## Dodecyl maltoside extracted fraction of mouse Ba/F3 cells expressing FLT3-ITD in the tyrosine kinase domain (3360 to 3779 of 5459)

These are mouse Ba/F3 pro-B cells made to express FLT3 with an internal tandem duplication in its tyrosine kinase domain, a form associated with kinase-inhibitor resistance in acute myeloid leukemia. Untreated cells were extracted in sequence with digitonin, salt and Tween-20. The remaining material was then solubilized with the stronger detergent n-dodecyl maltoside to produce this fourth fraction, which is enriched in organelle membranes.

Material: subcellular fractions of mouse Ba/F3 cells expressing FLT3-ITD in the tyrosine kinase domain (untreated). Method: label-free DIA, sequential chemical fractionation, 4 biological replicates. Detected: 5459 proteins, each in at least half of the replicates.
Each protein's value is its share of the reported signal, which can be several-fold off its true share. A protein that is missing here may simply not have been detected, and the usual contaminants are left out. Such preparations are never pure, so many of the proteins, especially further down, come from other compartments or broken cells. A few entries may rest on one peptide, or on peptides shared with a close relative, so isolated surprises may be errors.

gene	protein name	share (ppm)	seen in
Rab43	Ras-related protein Rab-43	12	4/4
BC100530		12	4/4
Ears2	Nondiscriminating glutamyl-tRNA synthetase EARS2, mitochondrial	12	4/4
Slc38a7	Sodium-coupled neutral amino acid transporter 7	12	4/4
Fdft1	Squalene synthase	12	3/4
Mief1	Mitochondrial dynamics protein MID51	12	4/4
Pcnp	PEST proteolytic signal-containing nuclear protein	12	4/4
Smim11a		12	3/4
Poglut1	Protein O-glucosyltransferase 1	12	4/4
Ntmt1	N-terminal Xaa-Pro-Lys N-methyltransferase 1	12	4/4
Psme2	Proteasome activator complex subunit 2	12	4/4
Tyk2	Non-receptor tyrosine-protein kinase TYK2	12	4/4
Extl3	Exostosin-like 3	12	4/4
Vps25	Vacuolar protein-sorting-associated protein 25	12	4/4
Yrdc	Threonylcarbamoyl-AMP synthase	12	4/4
Unc45a	Protein unc-45 homolog A	12	4/4
Slc25a44	Solute carrier family 25 member 44	12	4/4
Top1mt	DNA topoisomerase I, mitochondrial	12	3/4
Lrrc8d	Volume-regulated anion channel subunit LRRC8D	12	4/4
Pqlc1		12	2/4
Gtf2i	General transcription factor II-I	12	4/4
Bicd1	Protein bicaudal D homolog 1	12	4/4
Washc3	WASH complex subunit 3	12	3/4
4931428L18Rik		12	3/4
Vasp	Vasodilator-stimulated phosphoprotein	12	4/4
Heg1	Protein HEG homolog 1	12	4/4
Lgals8	Galectin-8	12	4/4
Spag9	C-Jun-amino-terminal kinase-interacting protein 4	12	3/4
Edem2	ER degradation-enhancing alpha-mannosidase-like protein 2	12	4/4
Fbxo6	F-box only protein 6	12	4/4
Farsa	Phenylalanine--tRNA ligase alpha subunit	11	4/4
Pclaf	PCNA-associated factor	11	4/4
Hmgb3	High mobility group protein B3	11	4/4
Sema4c	Semaphorin-4C	11	4/4
Aamp		11	3/4
Vps35l	VPS35 endosomal protein-sorting factor-like	11	4/4
Commd7	COMM domain-containing protein 7	11	4/4
Atg2b	Autophagy-related protein 2 homolog B	11	4/4
Trim14	Tripartite motif-containing protein 14	11	4/4
Galnt3	Polypeptide N-acetylgalactosaminyltransferase 3	11	4/4
Nt5c2	Cytosolic purine 5'-nucleotidase	11	4/4
Nbr1	Next to BRCA1 gene 1 protein	11	4/4
Gna15	Guanine nucleotide-binding protein subunit alpha-15	11	4/4
Hs1bp3	HCLS1-binding protein 3	11	3/4
Rbpj	Recombining binding protein suppressor of hairless	11	3/4
Plin3	Perilipin-3	11	4/4
Hspa2	Heat shock-related 70 kDa protein 2	11	3/4
Txnrd1	Thioredoxin reductase 1, cytoplasmic	11	4/4
Ndst2	Bifunctional heparan sulfate N-deacetylase/N-sulfotransferase 2	11	4/4
Snx19	Sorting nexin-19	11	4/4
Eif4ebp1	Eukaryotic translation initiation factor 4E-binding protein 1	11	4/4
Prpf40a	Pre-mRNA-processing factor 40 homolog A	11	3/4
Rptor	Regulatory-associated protein of mTOR	11	4/4
Pnkp	Bifunctional polynucleotide phosphatase/kinase	11	4/4
Prpf4b		11	4/4
Miga1	Mitoguardin 1	11	4/4
Jup	Junction plakoglobin	11	3/4
Pnpla8	Calcium-independent phospholipase A2-gamma	11	4/4
Rdh10	Retinol dehydrogenase 10	11	4/4
Mrs2	Magnesium transporter MRS2 homolog, mitochondrial	11	3/4
Blvrb	Flavin reductase (NADPH)	11	4/4
Cnot7	CCR4-NOT transcription complex subunit 7	11	4/4
Ppp2r5a	Serine/threonine-protein phosphatase 2A 56 kDa regulatory subunit alpha isoform	11	4/4
Noc3l	Nucleolar complex protein 3 homolog	11	3/4
Prkra	Interferon-inducible double-stranded RNA-dependent protein kinase activator A	11	4/4
Paip2	Polyadenylate-binding protein-interacting protein 2	11	4/4
Ube3a	Ubiquitin-protein ligase E3A	11	3/4
Pum1	Pumilio homolog 1	11	4/4
Panx1	Pannexin-1	11	4/4
Ube4b	Ubiquitin conjugation factor E4 B	11	3/4
Impa2	Inositol monophosphatase 2	11	4/4
Vps4b	Vacuolar protein sorting-associated protein 4B	11	4/4
Dgat1	Diacylglycerol O-acyltransferase 1	11	4/4
Cops2	COP9 signalosome complex subunit 2	11	4/4
Hip1r	Huntingtin-interacting protein 1-related protein	11	4/4
Thbs1	Thrombospondin-1	11	3/4
Txnl4a	Thioredoxin-like protein 4A	11	4/4
Gdap2	Ganglioside-induced differentiation-associated protein 2	11	4/4
Prpsap1	Phosphoribosyl pyrophosphate synthase-associated protein 1	11	3/4
Hells	Lymphocyte-specific helicase	11	4/4
Dgke	Diacylglycerol kinase epsilon	11	4/4
Soat2	Sterol O-acyltransferase 2	11	4/4
Ppp1cb	Serine/threonine-protein phosphatase PP1-beta catalytic subunit	11	4/4
Washc5	WASH complex subunit 5	11	4/4
Bin2	Bridging integrator 2	11	4/4
Kdelr1	ER lumen protein-retaining receptor 1	11	3/4
Polr2d	DNA-directed RNA polymerase II subunit RPB4	11	3/4
Slc35b1	Solute carrier family 35 member B1	11	4/4
Smc4	Structural maintenance of chromosomes protein 4	11	4/4
Dpagt1	UDP-N-acetylglucosamine--dolichyl-phosphate N-acetylglucosaminephosphotransferase	11	4/4
Ppp1r10	Serine/threonine-protein phosphatase 1 regulatory subunit 10	11	4/4
Mad2l1	Mitotic spindle assembly checkpoint protein MAD2A	11	4/4
Saysd1	SAYSvFN domain-containing protein 1	11	4/4
Tmem260	Protein O-mannosyl-transferase TMEM260	11	4/4
Ifnar2	Interferon alpha/beta receptor 2	11	4/4
Cog1	Conserved oligomeric Golgi complex subunit 1	11	4/4
Mical1	[F-actin]-monooxygenase MICAL1	11	4/4
Cab39	Calcium-binding protein 39	11	4/4
Mtrf1	Peptide chain release factor 1, mitochondrial	11	4/4
Dnajc2	DnaJ homolog subfamily C member 2	11	4/4
Usp34	Ubiquitin carboxyl-terminal hydrolase 34	11	3/4
Tmem161b	Transmembrane protein 161B	11	4/4
Ak1	Adenylate kinase isoenzyme 1	11	4/4
Slc39a8	Metal cation symporter ZIP8	11	4/4
Itpa	Inosine triphosphate pyrophosphatase	11	4/4
Cdkn2aip	CDKN2A-interacting protein	11	4/4
Nutf2	Nuclear transport factor 2	11	4/4
Rab19	Ras-related protein Rab-19	11	3/4
Heatr3	HEAT repeat-containing protein 3	11	4/4
Cep83	Centrosomal protein of 83 kDa	11	2/4
Galnt10	Polypeptide N-acetylgalactosaminyltransferase 10	11	4/4
Rfk	Riboflavin kinase	11	4/4
Ccs	Copper chaperone for superoxide dismutase	11	4/4
Cldnd1	Claudin domain-containing protein 1	11	4/4
Cdk9	Cyclin-dependent kinase 9	11	4/4
Emg1	Ribosomal RNA small subunit methyltransferase NEP1	11	3/4
Bloc1s1	Biogenesis of lysosome-related organelles complex 1 subunit 1	11	4/4
Mmadhc	Cobalamin trafficking protein CblD	11	4/4
Rufy2	RUN and FYVE domain-containing protein 2	11	4/4
Ghdc	GH3 domain-containing protein	11	4/4
Ap3m1	AP-3 complex subunit mu-1	11	3/4
Tnfrsf1a	Tumor necrosis factor receptor superfamily member 1A	11	4/4
Cpa3	Mast cell carboxypeptidase A	11	3/4
Son	Protein SON	11	3/4
Pnpla7	Patatin-like phospholipase domain-containing protein 7	11	4/4
Arhgap4		11	3/4
Btd	Biotinidase	11	4/4
Pdk4	[Pyruvate dehydrogenase (acetyl-transferring)] kinase isozyme 4, mitochondrial	11	3/4
Tmem131l	Transmembrane protein 131-like	11	3/4
St7	Suppressor of tumorigenicity 7 protein	11	4/4
Pitpna	Phosphatidylinositol transfer protein alpha isoform	11	4/4
Nup205		11	4/4
Sar1a	Small COPII coat GTPase SAR1A	11	4/4
Bloc1s2	Biogenesis of lysosome-related organelles complex 1 subunit 2	11	3/4
Col4a3bp		11	4/4
Gnl2	Nucleolar GTP-binding protein 2	11	4/4
Ecpas	Proteasome adapter and scaffold protein ECM29	11	4/4
Dpp7	Dipeptidyl peptidase 2	11	4/4
Cpsf7	Cleavage and polyadenylation specificity factor subunit 7	11	4/4
Limk2	LIM domain kinase 2	11	2/4
Tsta3		11	4/4
Trpv4	Transient receptor potential cation channel subfamily V member 4	11	3/4
A430005L14Rik	RIKEN cDNA A430005L14 gene	11	4/4
Mrm2	rRNA methyltransferase 2, mitochondrial	11	4/4
Rnf149	E3 ubiquitin-protein ligase RNF149	11	4/4
Riox2	Ribosomal oxygenase 2	11	4/4
Pqbp1	Polyglutamine-binding protein 1	11	4/4
Bid	BH3-interacting domain death agonist	11	4/4
Inpp5d	Phosphatidylinositol 3,4,5-trisphosphate 5-phosphatase 1	11	4/4
Ikzf2	Zinc finger protein Helios	10	4/4
Hspbp1	Hsp70-binding protein 1	10	4/4
Acaca	Acetyl-CoA carboxylase 1	10	4/4
2310050C09Rik		10	3/4
Stau1	Double-stranded RNA-binding protein Staufen homolog 1	10	4/4
Dhdds	Dehydrodolichyl diphosphate synthase complex subunit Dhdds	10	4/4
Arfgap3	ADP-ribosylation factor GTPase-activating protein 3	10	4/4
Brix1	Ribosome biogenesis protein BRX1 homolog	10	4/4
Prdm5	PR domain zinc finger protein 5	10	2/4
Calhm2	Calcium homeostasis modulator protein 2	10	4/4
Nup54	Nuclear pore complex protein Nup54	10	4/4
Rbm6		10	4/4
Ist1	IST1 homolog	10	4/4
Snx17	Sorting nexin-17	10	2/4
Ubl4a	Ubiquitin-like protein 4A	10	4/4
Trmt5	tRNA (guanine(37)-N(1))-methyltransferase	10	4/4
Wtap	Pre-mRNA-splicing regulator WTAP	10	4/4
Polr2g	DNA-directed RNA polymerase II subunit RPB7	10	3/4
Trit1	tRNA dimethylallyltransferase	10	4/4
Map1lc3b	Microtubule-associated protein 1 light chain 3 beta	10	4/4
Dync1i2	Cytoplasmic dynein 1 intermediate chain 2	10	4/4
Naa15	N-alpha-acetyltransferase 15, NatA auxiliary subunit	10	2/4
Miga2	Mitoguardin 2	10	4/4
Cops8	COP9 signalosome complex subunit 8	10	4/4
Cab39l	Calcium-binding protein 39-like	10	4/4
Fam91a1	Protein FAM91A1	10	4/4
Atg3	Ubiquitin-like-conjugating enzyme ATG3	10	4/4
Iws1	Protein IWS1 homolog	10	2/4
Tst	Thiosulfate sulfurtransferase	10	4/4
Ap1ar		10	4/4
Coro1b	Coronin-1B	10	4/4
Tspan32	Tetraspanin-32	10	4/4
Sf3b5	Splicing factor 3B subunit 5	10	3/4
Zfyve1	Zinc finger FYVE domain-containing protein 1	10	4/4
Ada	Adenosine deaminase	10	3/4
Efhd2	EF-hand domain-containing protein D2	10	4/4
Xrcc1	DNA repair protein XRCC1	10	4/4
Angel2	Protein angel homolog 2	10	4/4
Ncbp3	Nuclear cap-binding protein subunit 3	10	3/4
Zdhhc16	Palmitoyltransferase ZDHHC16	10	3/4
Dnajc8	DnaJ homolog subfamily C member 8	10	4/4
Tmem237	Transmembrane protein 237	10	4/4
Fibp	Acidic fibroblast growth factor intracellular-binding protein	10	4/4
Dpy19l3	Protein C-mannosyl-transferase DPY19L3	10	4/4
Rap1gds1	Rap1 GTPase-GDP dissociation stimulator 1	10	4/4
Rrp9	U3 small nucleolar RNA-interacting protein 2	10	3/4
Pafah1b2	Platelet-activating factor acetylhydrolase IB subunit alpha2	10	4/4
Vbp1	Prefoldin subunit 3	10	4/4
Fam76b	Protein FAM76B	10	4/4
Rpp40	Ribonuclease P protein subunit p40	10	4/4
Aifm2	Ferroptosis suppressor protein 1	10	4/4
Uhrf1	E3 ubiquitin-protein ligase UHRF1	10	4/4
Cog3	Conserved oligomeric Golgi complex subunit 3	10	4/4
Fxr2	RNA-binding protein FXR2	10	4/4
Tmem135	Transmembrane protein 135	10	3/4
Lipt2	Octanoyl-[acyl-carrier-protein]:protein N-octanoyltransferase LIPT2, mitochondrial	10	4/4
Ctps1	CTP synthase 1	10	4/4
Ap3d1	AP-3 complex subunit delta-1	10	4/4
Yars		10	4/4
Mad1l1	Mitotic spindle assembly checkpoint protein MAD1	10	3/4
Atp7b	Copper-transporting ATPase 2	10	4/4
Paqr8	Membrane progestin receptor beta	10	3/4
Bicd2	Protein bicaudal D homolog 2	10	4/4
Chmp3	Charged multivesicular body protein 3	9.9	4/4
Pigq	Phosphatidylinositol N-acetylglucosaminyltransferase subunit Q	9.9	4/4
Rex1bd	Required for excision 1-B domain-containing protein	9.9	2/4
Dpf2	Zinc finger protein ubi-d4	9.9	4/4
Kcnab2	Voltage-gated potassium channel subunit beta-2	9.9	4/4
Slc37a1	Glucose-6-phosphate exchanger SLC37A1	9.9	3/4
Polr1d	DNA-directed RNA polymerases I and III subunit RPAC2	9.9	4/4
Helz2	3'-5' exoribonuclease HELZ2	9.9	4/4
H2afx		9.9	2/4
Pip4k2a	Phosphatidylinositol 5-phosphate 4-kinase type-2 alpha	9.9	3/4
Asf1b	Histone chaperone ASF1B	9.9	3/4
Sptbn2		9.9	4/4
Rhbdd3	Rhomboid domain-containing protein 3	9.9	4/4
Zcchc17	Zinc finger CCHC domain-containing protein 17	9.9	3/4
Ccdc50	Coiled-coil domain-containing protein 50	9.9	4/4
Pfdn5	Prefoldin subunit 5	9.9	4/4
Ciapin1	Anamorsin	9.9	4/4
Swap70	Switch-associated protein 70	9.9	4/4
Thoc1	THO complex subunit 1	9.9	4/4
Acss2	Acetyl-coenzyme A synthetase, cytoplasmic	9.8	2/4
Gramd1b	Protein Aster-B	9.8	4/4
Itch	E3 ubiquitin-protein ligase Itchy	9.8	4/4
Fitm2	Acyl-coenzyme A diphosphatase FITM2	9.8	4/4
Drg1	Developmentally-regulated GTP-binding protein 1	9.8	4/4
Vps33a	Vacuolar protein sorting-associated protein 33A	9.8	4/4
Exosc8	Exosome complex component RRP43	9.8	3/4
Spast	Spastin	9.8	4/4
Hars		9.8	4/4
Herc2	E3 ubiquitin-protein ligase HERC2	9.8	4/4
Ccnb2	G2/mitotic-specific cyclin-B2	9.8	4/4
Sord	Sorbitol dehydrogenase	9.8	4/4
Armh3	Armadillo-like helical domain-containing protein 3	9.8	4/4
Olfr293		9.8	3/4
Crnkl1	Crooked neck-like protein 1	9.7	4/4
Lysmd3	LysM and putative peptidoglycan-binding domain-containing protein 3	9.7	4/4
Anp32e	Acidic leucine-rich nuclear phosphoprotein 32 family member E	9.7	4/4
Cast	Calpastatin	9.7	4/4
Smpd1	Sphingomyelin phosphodiesterase	9.7	4/4
Ampd2	AMP deaminase 2	9.7	4/4
Wdr11	WD repeat-containing protein 11	9.7	4/4
Ncapg		9.7	3/4
Myo19	Unconventional myosin-XIX	9.7	4/4
Slc39a14	Metal cation symporter ZIP14	9.7	4/4
Lat	Linker for activation of T-cells family member 1	9.7	4/4
Myl12a		9.7	4/4
Entpd7	Ectonucleoside triphosphate diphosphohydrolase 7	9.6	4/4
Edc3	Enhancer of mRNA-decapping protein 3	9.6	4/4
Irf2bp2	Interferon regulatory factor 2-binding protein 2	9.6	4/4
Oas1a	2'-5'-oligoadenylate synthase 1A	9.6	4/4
Usp16	Ubiquitin carboxyl-terminal hydrolase 16	9.6	4/4
Mios	GATOR2 complex protein MIOS	9.6	4/4
Padi2	Protein-arginine deiminase type-2	9.6	4/4
Smim7	Small integral membrane protein 7	9.6	4/4
Nup85	Nuclear pore complex protein Nup85	9.6	4/4
Nudt19	Acyl-coenzyme A diphosphatase NUDT19	9.6	4/4
Ovca2	Esterase OVCA2	9.5	4/4
Psmb10	Proteasome subunit beta type-10	9.5	4/4
Taf15		9.5	4/4
Nudt16l1	Tudor-interacting repair regulator protein	9.5	4/4
Mta1	Metastasis-associated protein MTA1	9.5	3/4
Apeh	Acylamino-acid-releasing enzyme	9.5	4/4
Tmem134	Transmembrane protein 134	9.5	3/4
Elf1	ETS-related transcription factor Elf-1	9.5	4/4
Prelid1	PRELI domain-containing protein 1, mitochondrial	9.5	4/4
Cdc40	Pre-mRNA-processing factor 17	9.5	3/4
Paip1	Polyadenylate-binding protein-interacting protein 1	9.5	4/4
Tbc1d2b	TBC1 domain family member 2B	9.5	4/4
Edem1	ER degradation-enhancing alpha-mannosidase-like protein 1	9.5	4/4
Ap3s1	AP-3 complex subunit sigma-1	9.5	4/4
Pofut2	GDP-fucose protein O-fucosyltransferase 2	9.5	4/4
Ncdn	Neurochondrin	9.5	2/4
Sec13	Protein SEC13 homolog	9.5	4/4
Arsa	Arylsulfatase A	9.5	4/4
Gmfb	Glia maturation factor beta	9.5	4/4
Vps13d		9.5	4/4
Alg12	Dol-P-Man:Man(7)GlcNAc(2)-PP-Dol alpha-1,6-mannosyltransferase	9.5	4/4
Fam114a2	Protein FAM114A2	9.4	4/4
Bud31	Protein BUD31 homolog	9.4	4/4
Osbpl5	Oxysterol-binding protein-related protein 5	9.4	4/4
Arrb2	Beta-arrestin-2	9.4	4/4
Slc15a4	Solute carrier family 15 member 4	9.4	4/4
Sep-09		9.4	4/4
Rnpepl1	Aminopeptidase RNPEPL1	9.4	4/4
Ppil3	Peptidyl-prolyl cis-trans isomerase-like 3	9.4	3/4
Bccip	BRCA2 and CDKN1A-interacting protein	9.4	4/4
Nufip2	FMR1-interacting protein NUFIP2	9.4	4/4
Taz		9.4	4/4
Drg2	Developmentally-regulated GTP-binding protein 2	9.4	2/4
Rexo4	RNA exonuclease 4	9.4	3/4
Mppe1	Metallophosphoesterase 1	9.3	4/4
Alkbh5	RNA demethylase ALKBH5	9.3	4/4
Memo1	Protein MEMO1	9.3	4/4
Gtf3c3		9.3	4/4
Klrb1f	Killer cell lectin-like receptor subfamily B member 1F	9.3	4/4
Pik3r4	Phosphoinositide 3-kinase regulatory subunit 4	9.3	4/4
Lrp5	Low-density lipoprotein receptor-related protein 5	9.3	4/4
Acap1	Arf-GAP with coiled-coil, ANK repeat and PH domain-containing protein 1	9.3	4/4
Pcnx3	Pecanex-like protein 3	9.3	4/4
Myo1c	Unconventional myosin-Ic	9.3	4/4
R3hdm4	R3H domain-containing protein 4	9.3	4/4
Ppp6c	Serine/threonine-protein phosphatase 6 catalytic subunit	9.3	4/4
Fam111a	Serine protease FAM111A	9.3	4/4
Cdk5	Cyclin-dependent kinase 5	9.3	4/4
Mgat4b	Alpha-1,3-mannosyl-glycoprotein 4-beta-N-acetylglucosaminyltransferase B	9.3	3/4
Ptpn11	Tyrosine-protein phosphatase non-receptor type 11	9.2	4/4
Gnl3l	Guanine nucleotide-binding protein-like 3-like protein	9.2	4/4
Zhx2	Zinc fingers and homeoboxes protein 2	9.2	3/4
Cstf1	Cleavage stimulation factor subunit 1	9.2	3/4
Sema3a	Semaphorin-3A	9.2	4/4
Dnajc7	DnaJ homolog subfamily C member 7	9.2	4/4
Denr	Density-regulated protein	9.2	4/4
Lrba	Lipopolysaccharide-responsive and beige-like anchor protein	9.2	4/4
Ppfia1		9.2	4/4
Taok2	Serine/threonine-protein kinase TAO2	9.2	4/4
Lgals9	Galectin-9	9.2	4/4
Aimp2	Aminoacyl tRNA synthase complex-interacting multifunctional protein 2	9.1	4/4
Slc20a2	Sodium-dependent phosphate transporter 2	9.1	4/4
Aacs	Acetoacetyl-CoA synthetase	9.1	4/4
Srrm1	Serine/arginine repetitive matrix protein 1	9.1	4/4
Eloc	Elongin-C	9.1	4/4
Abcb11	Bile salt export pump	9.1	2/4
Asah2	Neutral ceramidase	9.1	4/4
Fv1	Friend virus susceptibility protein 1	9.1	4/4
Zfp91	E3 ubiquitin-protein ligase ZFP91	9.1	3/4
Snx16	Sorting nexin-16	9.1	4/4
Specc1l	Cytospin-A	9.1	2/4
Pik3c3	Phosphatidylinositol 3-kinase catalytic subunit type 3	9.1	4/4
Eif4enif1	Eukaryotic translation initiation factor 4E transporter	9.1	4/4
Chrac1	Chromatin accessibility complex protein 1	9	3/4
Rapgef6		9	4/4
Ccdc126	Coiled-coil domain-containing protein 126	9	4/4
Polg2	DNA polymerase subunit gamma-2	9	4/4
Lamc1	Laminin subunit gamma-1	9	4/4
Sumo2	Small ubiquitin-related modifier 2	8.9	4/4
Mgat5	Alpha-1,6-mannosylglycoprotein 6-beta-N-acetylglucosaminyltransferase A	8.9	4/4
Nasp	Nuclear autoantigenic sperm protein	8.9	4/4
Pnp	Purine nucleoside phosphorylase	8.9	4/4
Csnk2a2	Casein kinase II subunit alpha'	8.9	4/4
Iqgap2	Ras GTPase-activating-like protein IQGAP2	8.9	4/4
Pwp2	Periodic tryptophan protein 2 homolog	8.9	2/4
Gspt1	Eukaryotic peptide chain release factor GTP-binding subunit ERF3A	8.9	4/4
Faf1	FAS-associated factor 1	8.8	4/4
Sin3a	Paired amphipathic helix protein Sin3a	8.8	4/4
Las1l	Ribosomal biogenesis protein LAS1L	8.8	4/4
Cstf3	Cleavage stimulation factor subunit 3	8.8	3/4
Abhd17a	Alpha/beta hydrolase domain-containing protein 17A	8.8	4/4
Fryl		8.8	4/4
Rps6ka3	Ribosomal protein S6 kinase alpha-3	8.8	3/4
Nbeal2	Neurobeachin-like protein 2	8.8	4/4
Impdh1	Inosine-5'-monophosphate dehydrogenase 1	8.8	4/4
Rheb	GTP-binding protein Rheb	8.8	4/4
Recql	ATP-dependent DNA helicase Q1	8.8	3/4
Aurka	Aurora kinase A	8.8	4/4
Pfas	Phosphoribosylformylglycinamidine synthase	8.8	4/4
Ltbp4	Latent-transforming growth factor beta-binding protein 4	8.8	4/4
Nt5c	5'(3')-deoxyribonucleotidase, cytosolic type	8.7	4/4
Hcls1	Hematopoietic lineage cell-specific protein	8.7	4/4
Phpt1	14 kDa phosphohistidine phosphatase	8.7	4/4
Tomm34	Mitochondrial import receptor subunit TOM34	8.7	4/4
Lrp8	Low-density lipoprotein receptor-related protein 8	8.7	4/4
Tmem51	Transmembrane protein 51	8.7	4/4
Lrrc57	Leucine-rich repeat-containing protein 57	8.7	4/4
Cul1	Cullin-1	8.7	4/4
Mvp	Major vault protein	8.7	4/4
Mbnl3	Muscleblind-like protein 3	8.7	4/4
Commd10	COMM domain-containing protein 10	8.7	4/4
Dnm1l	Dynamin-1-like protein	8.7	4/4
Slc35e2a	Solute carrier family 35 member E2A	8.7	3/4
Herpud2	Homocysteine-responsive endoplasmic reticulum-resident ubiquitin-like domain member 2 protein	8.7	3/4
Myo18a	Unconventional myosin-XVIIIa	8.7	2/4
Polr1c	DNA-directed RNA polymerases I and III subunit RPAC1	8.7	4/4
Usp20	Ubiquitin carboxyl-terminal hydrolase 20	8.7	4/4
Ciao2a	Cytosolic iron-sulfur assembly component 2A	8.7	4/4
Utp18	U3 small nucleolar RNA-associated protein 18 homolog	8.6	4/4
Tmem87b	Transmembrane protein 87B	8.6	3/4
Arhgap19	Rho GTPase-activating protein 19	8.6	2/4
Pomt1	Protein O-mannosyl-transferase 1	8.6	4/4
Aplp2	Amyloid beta precursor like protein 2	8.6	4/4
Cog2	Conserved oligomeric Golgi complex subunit 2	8.6	4/4
Tmem35b	Transmembrane protein 35B	8.6	3/4
Aplf	Aprataxin and PNK-like factor	8.6	3/4
Ddx55	ATP-dependent RNA helicase DDX55	8.6	4/4
Ormdl1	ORM1-like protein 1	8.6	4/4
Pigl	N-acetylglucosaminyl-phosphatidylinositol de-N-acetylase	8.6	4/4
Sirt3	NAD-dependent protein deacetylase sirtuin-3	8.5	4/4
Ipo4	Importin-4	8.5	4/4
Cpxm2	Inactive carboxypeptidase-like protein X2	8.5	4/4
Lrig2	Leucine-rich repeats and immunoglobulin-like domains protein 2	8.5	3/4
Ciao1	Probable cytosolic iron-sulfur protein assembly protein CIAO1	8.5	4/4
Gfpt1	Glutamine--fructose-6-phosphate aminotransferase [isomerizing] 1	8.5	2/4
Sdad1	Protein SDA1 homolog	8.5	3/4
1700025G04Rik		8.5	4/4
Rnaseh2c	Ribonuclease H2 subunit C	8.5	3/4
Xdh	Xanthine dehydrogenase/oxidase	8.5	3/4
Dctn5	Dynactin subunit 5	8.5	4/4
Cdk11b	Cyclin-dependent kinase 11B	8.5	4/4
Nup43	Nucleoporin Nup43	8.5	4/4
Il17ra	Interleukin-17 receptor A	8.5	3/4
Khnyn	Protein KHNYN	8.5	3/4
Cpne1	Copine-1	8.4	4/4
Spats2	Spermatogenesis-associated serine-rich protein 2	8.4	4/4
Prmt3	Protein arginine N-methyltransferase 3	8.4	2/4
Prtn3	Myeloblastin	8.4	4/4
Psmd5	26S proteasome non-ATPase regulatory subunit 5	8.4	4/4
Polr2a	DNA-directed RNA polymerase II subunit RPB1	8.4	4/4
Xylt2	Xylosyltransferase 2	8.4	4/4
Ptpn23	Tyrosine-protein phosphatase non-receptor type 23	8.4	4/4
Ppil2	RING-type E3 ubiquitin-protein ligase PPIL2	8.4	4/4